**PAPSS2, 3'-phosphoadenosine 5'-phosphosulfate synthase 2 in Chlorocebus sabaeus**

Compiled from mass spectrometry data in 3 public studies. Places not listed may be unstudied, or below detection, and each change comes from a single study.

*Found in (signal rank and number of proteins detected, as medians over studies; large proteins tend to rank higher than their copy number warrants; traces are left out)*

  Vero E6 cells [rank 1800 of 5100 (2 studies, 1400 to 2300)]
  COS-7 cells [rank 2300 of 7900 (1 study)]
  Vero E6 cells (Chlorocebus sabaeus with Severe acute respiratory syndrome coronavirus 2) [rank 1900 of 5200 (2 studies, 1700 to 2200)]